PA14_35890 (Putative aminotransferase) in Pseudomonas aeruginosa

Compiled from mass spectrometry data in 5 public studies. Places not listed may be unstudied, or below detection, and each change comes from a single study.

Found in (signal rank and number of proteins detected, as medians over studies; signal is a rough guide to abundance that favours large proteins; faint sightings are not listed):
* pellicle biofilm; no. 700 of 1800 (1 study)
* cultured cells; no. 1400 of 2600 (4 studies, 1100 to 1600)

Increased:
* 10 h vs 1 h of growth, in Pseudomonas aeruginosa PA14 liquid cultures: 1.5× (n=4)

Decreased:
* nutrient-replete growth vs 48 h nitrogen starvation, in Pseudomonas aeruginosa UCBPP-PA14 cells in MOPS minimal medium: 1.9× (n=4)